Title: S-adenosylmethionine decarboxylase proenzyme (spe2) in Schizosaccharomyces pombe

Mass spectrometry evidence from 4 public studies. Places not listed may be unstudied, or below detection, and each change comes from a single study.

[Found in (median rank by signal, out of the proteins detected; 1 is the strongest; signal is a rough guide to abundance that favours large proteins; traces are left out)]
cultured cells — no. 1500 of 2400 (3 studies, 1300 to 1600)

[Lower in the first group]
fission yeast p41-nmt1:slp1 cells grown in EMM; thiamine (5 h, slp1 repression) vs 0 h: 1.6× (n=4)
fission yeast p41-nmt1:slp1 cells grown in EMM; thiamine (6 h, slp1 repression) vs 0 h: 1.7× (n=4)
Schizosaccharomyces pombe whole-cell lysates; phosphate-free medium for 4 h vs before starvation: 4×
Schizosaccharomyces pombe whole-cell lysates; phosphate-free medium for 8 h vs before starvation: 10×
Schizosaccharomyces pombe whole-cell lysates; phosphate-free medium for 12 h vs before starvation: 9.6×
Schizosaccharomyces pombe whole-cell lysates; phosphate-free medium for 24 h vs before starvation: 8.3×